# Rattus norvegicus CAAX prenyl protease (Zmpste24) [D4A5K6]

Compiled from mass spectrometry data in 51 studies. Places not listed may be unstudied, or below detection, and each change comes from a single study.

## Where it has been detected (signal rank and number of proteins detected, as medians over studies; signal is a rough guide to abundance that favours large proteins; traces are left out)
  biotube graft  #330 of 1600 (1 study)
  R28 cells  #810 of 4200 (1 study)
  INS-1E cells  #1000 of 6300 (2 studies, 910 to 1100)
  intestinal fluid  #310 of 480 (1 study)
  kidney tubules  #1200 of 5900 (1 study)
  RCS cells  #1000 of 3400 (1 study)
  glomerulus  #1400 of 6200 (1 study)
  NR8383 cells  #1400 of 6000 (1 study)
  INS-1 cells  #1300 of 5000 (1 study)
  Sertoli cells  #1200 of 4400 (1 study)
  bone marrow mesenchymal stromal cells  #1600 of 7300 (1 study)
  cardiomyocyte-neuron co-culture  #990 of 2500 (1 study)
  kidney  #1800 of 7600 (2 studies, 1700 to 1900)
  cardiomyocytes  #1400 of 4200 (2 studies, 1000 to 1700)
  prostate  #1400 of 3900 (1 study)
  heart left ventricle  #1300 of 3300 (2 studies, 890 to 1700)
  cultured neuronal cells  #1900 of 6300 (1 study)
  cardiac fibroblasts  #1400 of 2800 (1 study)
  primary hepatocytes  #1400 of 2200 (1 study)
  liver  #2000 of 4100 (5 studies, 1400 to 2400)
  submandibular gland  #2100 of 4700 (1 study)
  astrocytes  #1900 of 3700 (1 study)
  spermatids  #2100 of 4200 (1 study)
  spermatocytes  #2200 of 4300 (1 study)
  atrial cardiomyocytes  #2200 of 4400 (1 study)
  cortical neurons  #2400 of 4700 (1 study)
  trigeminal ganglion  #2500 of 4800 (1 study)
  heart  #2900 of 6400 (3 studies, 2100 to 3100)
  brain  #2300 of 3900 (3 studies, 1900 to 4200)
  thymus  #2300 of 3800 (1 study)
  cerebellar white matter  #2700 of 4900 (1 study)
  frontal cortex  #2900 of 5800 (2 studies, 2700 to 3200)
  hippocampus  #3200 of 6800 (4 studies, 2500 to 3800)
  PC12 cells  #2300 of 3600 (1 study)
  cerebellum molecular layer  #2800 of 5100 (1 study)
  neurointermediate lobe of pituitary  #3500 of 7400 (2 studies, 3100 to 3900)
  left ventricle  #3200 of 5400 (1 study)
  right atrium  #3400 of 5700 (1 study)
  left atrium  #3400 of 5600 (1 study)
  right ventricle  #3500 of 5300 (1 study)
  primitive heart tube  #4800 of 7100 (1 study)
  heart primordium  #4900 of 7200 (1 study)

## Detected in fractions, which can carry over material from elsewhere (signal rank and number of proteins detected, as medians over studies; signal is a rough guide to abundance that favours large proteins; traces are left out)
  INS-1E cells, membranes  #740 of 9300 (1 study)
  L6 myoblasts, membranes  #800 of 6200 (1 study)
  liver, microsomes  #1400 of 5400 (1 study)
  INS-1E cells, nucleus  #2200 of 9300 (1 study)

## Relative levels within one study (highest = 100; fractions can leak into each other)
  microvascular fragment spheroids 100, angiotumoroids 88, tumor cell spheroids 45
  fractions of INS-1E cells: membranes 100, whole 60, nucleus 27

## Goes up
  angiotumoroid (tumor cells plus microvascular fragments) vs tumor cell spheroid — angiotumoroids of primary rat breast tumor cells co-cultured with adipose-derived microvascular fragments in low-attachment culture vs spheroids of primary rat breast tumor cells grown in low-attachment culture — 2-fold (n=4)

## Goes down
  3 days of differentiation vs undifferentiated myoblasts — membrane-enriched fraction of rat L6 myoblast cell line differentiated into myotubes — 1.4-fold (n=3)
  7-day myotubes vs undifferentiated myoblasts — membrane-enriched fraction of rat L6 myoblast cell line differentiated into myotubes — 1.8-fold (n=3)

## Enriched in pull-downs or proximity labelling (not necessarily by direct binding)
  UV crosslinking vs no UV, after pacSph labelling — streptavidin pull-downs of pacSph-labelled sphingolipid-protein complexes from Sgpl1-knockout rat Ins1E cells — 4.3-fold (n=4, technical repeats)

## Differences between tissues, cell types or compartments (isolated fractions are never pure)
  cardiac fibroblasts vs cardiomyocytes — Rattus norvegicus — 1.9-fold lower (n=3)
  nucleus vs total lysate — Rattus norvegicus INS-1E cells — 2.3-fold lower (n=3)